**Stage II sporulation protein Q (spoIIQ), Bacillus subtilis**

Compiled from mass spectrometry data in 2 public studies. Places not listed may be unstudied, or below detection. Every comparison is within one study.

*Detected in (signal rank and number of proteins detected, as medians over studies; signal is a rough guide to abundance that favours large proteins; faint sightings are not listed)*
- spores and germinating cells | #750 of 1500 (1 study)

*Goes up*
- Bacillus subtilis PY79 wild-type cells; 3% ethanol (60 min) vs untreated: quantified only in WT ethanol (n=3)
- Bacillus subtilis PY79 cells with stop codons in rsbRA and rsbS and deletion of other stressosome components; 3% ethanol (60 min) vs untreated, in rsbRA/rsbS stop-codon strain: quantified only in Stop ethanol (n=3)